# Acyltransferase (SAUSA300_2504) in Staphylococcus aureus

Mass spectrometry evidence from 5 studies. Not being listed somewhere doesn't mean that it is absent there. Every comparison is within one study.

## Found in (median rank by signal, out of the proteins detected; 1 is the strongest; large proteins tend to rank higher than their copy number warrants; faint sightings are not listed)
cultured cells; rank 670 of 1500 (5 studies, 440 to 1100)

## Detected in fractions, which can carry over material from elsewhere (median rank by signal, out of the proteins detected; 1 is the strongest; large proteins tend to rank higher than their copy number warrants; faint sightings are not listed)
cultured cells, culture medium; rank 200 of 1400 (1 study)

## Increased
6 h vs 3 h of growth, in secreted proteins from Staphylococcus aureus USA300 LAC cultures grown in TSB: 1.5-fold (n=4)
growth in milk vs growth on BHI, in Staphylococcus aureus JE2 (MRSA) cultures grown on agar: 1.8-fold (n=5)
growth in milk vs growth on bovine serum, in Staphylococcus aureus JE2 (MRSA) cultures grown on agar: 5.7-fold (n=5)

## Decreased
6 µM L15 (5 h) vs DMSO, in Staphylococcus aureus USA300 Lac (JE2) cells: 1.8-fold (n=4)
16 h vs 3 h of growth, in cells of Staphylococcus aureus USA300 LAC grown in TSB: 1.5-fold (n=4)
growth on bovine serum vs growth on BHI, in Staphylococcus aureus JE2 (MRSA) cultures grown on agar: 2.8-fold (n=5)